== Homo sapiens A0A142I7X2 NUP98/PHF23 fusion 2 protein ==

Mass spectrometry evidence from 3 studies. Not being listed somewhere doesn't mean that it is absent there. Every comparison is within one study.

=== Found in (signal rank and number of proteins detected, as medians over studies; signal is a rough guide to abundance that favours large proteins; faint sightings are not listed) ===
- Mast97 cells  #2700 of 8700 (1 study)
- SEM cells  #2600 of 8100 (1 study)
- MAST109 cells  #2900 of 8700 (1 study)
- KCNR cells  #2900 of 8700 (1 study)

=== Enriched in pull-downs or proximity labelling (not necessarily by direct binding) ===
- anti-FLAG (FLAG-TCF7L1) pull-down vs IgG control, in chromatin immunoprecipitates from doxycycline-induced human H9-TCF7L1 embryonic stem cells: quantified only in FLAG-TCF7L1 (n=3)